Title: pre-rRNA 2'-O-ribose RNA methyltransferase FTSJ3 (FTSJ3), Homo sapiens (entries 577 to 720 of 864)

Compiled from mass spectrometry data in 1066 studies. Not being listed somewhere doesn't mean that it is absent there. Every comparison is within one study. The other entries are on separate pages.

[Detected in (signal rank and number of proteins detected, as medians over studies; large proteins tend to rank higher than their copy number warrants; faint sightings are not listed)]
- pancreatic tumor: rank 3700 of 8200 (2 studies, 2800 to 4500)
- hepatocytes: rank 2900 of 5200 (2 studies, 2700 to 3100)
- colorectal adenoma: rank 2900 of 5200 (2 studies, 2400 to 3500)
- intermediate monocytes: rank 2600 of 4100 (1 study)
- liver metastasis: rank 3400 of 7000 (1 study)
- LGG275 astrocytoma cells: rank 3000 of 5300 (1 study)
- pancreatic islets: rank 3300 of 5800 (2 studies, 3200 to 3400)
- iPSC-derived dopaminergic neurons: rank 4000 of 8800 (1 study)
- monocyte-derived macrophages: rank 3300 of 5700 (4 studies, 1200 to 3800)
- nasal epithelium ALI culture: rank 2900 of 4300 (1 study)
- nasal epithelium ALI culture (Homo sapiens with Severe acute respiratory syndrome coronavirus 2): rank 2900 of 4300 (1 study)
- WaGa cells (Homo sapiens with Merkel cell polyomavirus): rank 2900 of 4200 (1 study)
- bronchial epithelial cells (Homo sapiens with Severe acute respiratory syndrome coronavirus 2): rank 3300 of 5400 (1 study)
- testis: rank 3400 of 5700 (1 study)
- dental pulp stem cells: rank 3000 of 4400 (1 study)
- IMR-90 cells: rank 4000 of 7500 (1 study)
- DKFZ-BT66 cells: rank 3500 of 5700 (1 study)
- mammary xenograft tumor (Homo sapiens with Mus musculus): rank 4200 of 8100 (1 study)
- jejunal enteroids: rank 3900 of 6700 (1 study)
- urinary bladder: rank 3200 of 4600 (1 study)
- gingival fibroblasts (Homo sapiens with Human alphaherpesvirus 1): rank 3400 of 5200 (1 study)
- soleus muscle: rank 3700 of 5800 (1 study)
- cortical organoids: rank 3600 of 5500 (2 studies, 3400 to 3800)
- induced hepatocytes: rank 3800 of 5900 (1 study)
- head and neck squamous cell carcinoma tumor: rank 4800 of 9200 (1 study)
- double-positive cells: rank 3800 of 5800 (1 study)
- vertebra: rank 3900 of 5700 (1 study)
- neurons: rank 3900 of 5800 (1 study)
- exocrine pancreas parenchyma: rank 4000 of 5900 (1 study)
- intestinal organoid monolayers (Homo sapiens with microbial community): rank 4300 of 6300 (1 study)
- thoracic aorta: rank 4700 of 6800 (1 study)
- prostate cancer organoids: rank 4900 of 7100 (1 study)
- prefrontal cortex: rank 5700 of 8500 (1 study)

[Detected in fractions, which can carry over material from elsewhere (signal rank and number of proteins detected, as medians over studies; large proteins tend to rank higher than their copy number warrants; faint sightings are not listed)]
- H1299 cells, nuclear inclusions: rank 70 of 3300 (1 study)
- Huh7 cells, nucleus: rank 170 of 4200 (1 study)
- HCT116 cells, nucleoli: rank 92 of 970 (1 study)
- fibroblasts, nucleus (Homo sapiens with Murine respirovirus): rank 260 of 6600 (1 study)
- fibroblasts, nucleus: rank 260 of 6600 (1 study)
- RPE1 cells, chromatin: rank 250 of 4600 (1 study)
- U2OS cells, microtubule-enriched residue: rank 210 of 2800 (1 study)
- HEK293T cells, polyG inclusions: rank 92 of 520 (1 study)
- HEK293T cells, microsomes: rank 340 of 6400 (1 study)
- NCI-H358 tumoroids, extracellular matrix extract: rank 220 of 2500 (1 study)
- HCT116 cells, nucleus: rank 290 of 3100 (4 studies, 100 to 500)
- SK-BR-3 cells, membranes: rank 270 of 2500 (1 study)
- KBM-7 cells, chromatin: rank 310 of 3200 (1 study)
- HEK293 cells, nucleoplasm: rank 320 of 3400 (1 study)
- HEK293 cells, Sarkosyl-soluble fraction: rank 320 of 3300 (1 study)
- HEK293 cells, exported nanoparticle-condensate complexes: rank 310 of 2500 (1 study)
- MDA-MB-231 cells, nucleus: rank 430 of 4600 (1 study)
- HEK293 cells, chromatin: rank 440 of 4500 (1 study)
- naive pluripotent stem cells, chromatin: rank 500 of 5600 (1 study)
- PNT2 cells, membranes: rank 390 of 3000 (1 study)
- HL-60 cells, nucleus: rank 260 of 1300 (1 study)
- foreskin fibroblasts, nucleus: rank 490 of 4500 (1 study)
- U2OS cells, nucleus: rank 370 of 2300 (2 studies, 310 to 420)
- HEK293F cells, nucleus: rank 580 of 5100 (1 study)
- HCT116 cells, membranes: rank 430 of 2400 (1 study)
- U2OS cells, chromatin: rank 590 of 4100 (2 studies, 210 to 960)
- RPE1 cells, DNA-protein cross-links: rank 440 of 2200 (1 study)
- BEAS-2B cells, nucleus: rank 600 of 3600 (1 study)
- kidney tubulointerstitium, extracellular matrix-enriched fraction: rank 390 of 1500 (1 study)
- AMO-1 cells, cell surface: rank 580 of 3400 (1 study)
- rhabdomyosarcoma cells, membranes: rank 720 of 4500 (1 study)
- RPMI 8226 cells, cell surface: rank 490 of 1700 (1 study)
- RS4;11 cells, cell surface: rank 610 of 2600 (1 study)
- PC-3 cells, membranes: rank 800 of 4600 (1 study)
- iPSC-derived cardiac fibroblast matrix, decellularized extracellular matrix: rank 950 of 5700 (1 study)
- NGP cells, plasma membrane: rank 930 of 5500 (1 study)
- HEK293 cells, polysome fractions 11-20: rank 610 of 2300 (1 study)
- HEK293 cells, polysome fractions 9-10: rank 700 of 2900 (1 study)
- engineered vascular tissue, ECM-enriched extract (guanidine): rank 1200 of 7800 (1 study)
- SU-DHL-5 cells, chromatin: rank 820 of 3400 (1 study)
- MM.1S cells, cell surface: rank 860 of 2900 (1 study)
- SK-N-AS cells, plasma membrane: rank 1200 of 4400 (1 study)
- IMR-90 cells, insoluble fraction: rank 1800 of 7300 (1 study)
- fibroblasts, organelles: rank 1800 of 6700 (1 study)
- Huh7 cells, cytoplasm: rank 1700 of 5700 (1 study)
- glioblastoma cells, mitochondria-associated membranes: rank 2200 of 7500 (1 study)

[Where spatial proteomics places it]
- nucleus: U2OS cells, NCI-H1568 cells, NCI-H1975 cells, NCI-H2009 cells, NCI-H727 cells, Flp-In 293 cells, liver, SGBS adipocytes, iNeurons, CFBE41o- cells

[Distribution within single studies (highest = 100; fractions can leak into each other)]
- MCF7 cells 100, LCC2 cells 80, SK-BR-3 cells 78, HCC1954 cells 74, down to HCC70 cells 53
- MCF7 cells 100, MDA-MB-157 cells 67, T47D cells 62, CAL-51 cells 61, down to HCC1419 cells 45
- Caki-1 cells 100, Caki-2 cells 63, ACHN cells 59, ECRF24 cells 50, down to A-498 cells 44
- REH cells cell surface 100, RS4;11 cells cell surface 95, BEL-1 cells cell surface 60, KOPN-8 cells cell surface 48, down to SUP-B15 cells cell surface 33
- Kasumi-1 cells 100, KG-1 cells 69, PLB-985 cells 67, SIG-M5 cells 67, down to SET-2 cells 24
- A375 cells 100, G-361 cells 65, SK-MEL-3 cells 50, SK-MEL-1 cells 46, down to RPMI-7951 cells 28
- KYSE-270 cells 100, SU.86.86 cells 71, TT cells 33, COR-L24 cells 19
- 2102Ep cells 100, embryonic stem cells 56, foreskin fibroblasts 47
- SK-BR-3 cells membranes 100, PNT2 cells membranes 83, Caco-2 cells membranes 34
- induced pluripotent stem cells 100, iPSC-derived endothelial cells 21, HUVEC 18
- fractions of trophectoderm stem cells: whole 100, nanovesicles 65
- SK-N-AS cells 100, HEK293T cells 59, Jurkat cells 47, CAL-33 cells 45
- HCT116 cells 100, U2OS cells 80, HEK293T cells 76, RPE1 cells 47
- HLE cells 100, HLF cells 96, HepG2 cells 91, PLC/PRF/5 cells 81, down to SNU-387 cells 34
- MCF7 cells 100, SK-MEL-147 cells 75, SK-MEL-2 cells 67, A431 cells 58, down to NCI-H1975 cells 27
- MIA PaCa-2 cells 100, SW1990 cells 97, HPAC cells 91, AsPC-1 cells 86, down to PANC-1 cells 45
- HLE cells 100, HLF cells 96, HepG2 cells 92, PH5CM-LTb1 cells 90, down to SNU-387 cells 34
- GIN28 cells 100, astrocytes 72, GIN8 cells 56, GIN31 cells 42
- IGROV1 cells 100, CaOV3 cells 99, JHOC-5 cells 98, NIH:OVCAR-3 cells 96, down to KURAMOCHI cells 31
- fractions of neural stem cells: nucleus 100, whole 41, cytosol 36
- K562 cells 100, NOMO-1 cells 52, MOLM-16 cells 45
- fractions of HEK293T cells: microsomes 100, REEP5-positive ER membrane vesicles 39, whole 27
- fractions of HEK293T cells: microsomes 100, SEC61b-positive ER membrane vesicles 38, whole 29

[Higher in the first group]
- thalidomide-degrader-resistant vs parental [human A1847 ovarian cancer cells]: 1.5x (n=4)
- EBV infection (2 days) vs uninfected [primary B cells isolated from human peripheral blood and cultured]: 1.7x (n=3)
- EBV infection (4 days) vs uninfected [primary B cells isolated from human peripheral blood and cultured]: 1.8x (n=3)
- EBV infection (7 days) vs uninfected [primary B cells isolated from human peripheral blood and cultured]: 1.7x (n=3)
- EBV infection (14 days) vs uninfected [primary B cells isolated from human peripheral blood and cultured]: 1.6x (n=3)
- EBV infection (28 days) vs uninfected [primary B cells isolated from human peripheral blood and cultured]: 1.4x (n=3)
- DZNep vs vehicle, SARS-CoV-2 infected [primary normal human bronchial epithelial cells (NHBE) grown in culture]: 1.7x (n=6)
- colorectal cancer tumor vs adjacent normal tissue [colon tissue from colorectal cancer patients]: 3.3x (n=45)
- Toxoplasma gondii infection vs uninfected [cultured human cells]: 2x (n=6)
- 5 µM FRB44 vs untreated [patient-derived GNS166 glioma stem cells cultured as adherent neural stem cell cultures]: 1.5x (n=4)
- narciclasine (24 h) vs DMSO [human HMC3 microglial cells]: 1.6x (n=3)
- 50 µM mitragynine (24 h) vs DMSO vehicle [human HT-29 colorectal adenocarcinoma cells]: 2.1x (n=5)
- poliovirus (3 h) vs mock [polysomes isolated from human Huh7 cells]: 2x (n=3)
- poliovirus (4 h) vs mock [polysomes isolated from human Huh7 cells]: 1.9x (n=3)
- day 7 of differentiation vs day 0 iPSCs [human Ff-I01 iPSCs differentiated into hepatocyte-like cells in 2D culture]: 1.5x (n=3)
- chronic BRAF-inhibitor resistant vs parental, both DMSO-treated [human K029A melanoma cells]: 1.4x (n=3)
- imatinib-resistant ImR vs parental K562, both drug-free [human K562 chronic myeloid leukemia cells and their imatinib-resistant derivative ImR]: 1.3x (n=4)
- 10-fold excess cysteine vs complete medium (24 h) [human K562 cells]: 1.6x (n=4)
- hepatocellular carcinoma tumor vs adjacent non-tumor tissue [liver tissue from patients with hepatocellular carcinoma]: 3.6x (n=124)
- lung tumor vs normal tumor-adjacent tissue [lung tissue of non-small cell lung cancer patients]: 1.7x (n=25)
- FGF4 (24 h) vs control [human MCF-7 breast cancer cells]: 1.6x (n=3)
- ALKAL2 with lorlatinib vs ALKAL2 alone, 24 h [human NB1 neuroblastoma cells]: 1.3x (n=2)
- 48 h after enzymatic dissociation vs undissociated monolayer [human induced pluripotent stem cell-derived retinal pigment epithelium monolayers]: 1.7x (n=3)
- 7 days after wounding vs 1 day after wounding [full-thickness skin biopsies from leg wounds of healthy older adults]: 1.4x (n=14)
- TA shRNA knockdown vs wild type (10 days) [human WaGa Merkel cell carcinoma cells]: 1.5x (n=3)

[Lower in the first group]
- 22Rv1 prostate cancer cells vs benign RWPE-1 cells, both in MEM [human 22Rv1 prostate cancer cells vs human RWPE-1 benign prostate epithelial cells]: 2x (n=3)
- A922500 (DGAT1 inhibitor, 72 h) vs untreated [human A375 melanoma cells]: 1.6x (n=3)
- osteogenic induction for 14 days vs growth medium (day 0), mock control cells [human ASC/TERT1 adipose-derived mesenchymal stem cells carrying an empty vector]: 1.8x (n=3)
- osteogenic induction for 14 days vs growth medium (day 0), control shRNA cells [human ASC/TERT1 adipose-derived mesenchymal stem cells carrying a control shRNA vector]: 1.6x (n=3)
- 24 h after induction vs uninduced, both DMSO vehicle [chromatin fraction of human BLaER1 cells]: 1.9x (n=3)
- SARS-CoV infection vs mock, both vehicle-treated [primary normal human bronchial epithelial cells (NHBE) grown in culture]: 1.6x (n=6)
- day 25 vs day 0 of differentiation [human cerebral organoids derived from stem cells]: 1.6x (n=4)
- day 43 vs day 0 of differentiation [human cerebral organoids derived from stem cells]: 2.1x (n=4)
- day 70 vs day 0 of differentiation [human cerebral organoids derived from stem cells]: 2.7x (n=4)
- day 120 vs day 0 of differentiation [human cerebral organoids derived from stem cells]: 2.8x (n=4)
- cortical organoids (IDMA medium) vs undifferentiated iPSCs [10-week cortical organoids differentiated from human induced pluripotent stem cells vs human induced pluripotent stem cells (UCLiOO017-A-1 line)]: 12x (n=3)
- cortical organoids (BrainPhys medium) vs undifferentiated iPSCs [10-week cortical organoids differentiated from human induced pluripotent stem cells vs human induced pluripotent stem cells (UCLiOO017-A-1 line)]: 11x (n=3)
- 14 days of differentiation (PBS) vs undifferentiated [human neural stem cells differentiated in culture for 14 days vs human neural stem cells in culture]: 2.1x (n=3)
- 90 days of differentiation vs undifferentiated stem cells [human neocortex-derived neuroepithelial stem cell cultures]: 1.6x (n=3)
- embryoid body differentiation vs undifferentiated stem cells [embryoid bodies differentiated from human H9 embryonic stem cells vs human H9 embryonic stem cells]: 1.4x (n=3)
- embryoid body differentiation vs undifferentiated stem cells [embryoid bodies differentiated from human HS980 embryonic stem cells vs human HS980 embryonic stem cells]: 1.3x (n=3)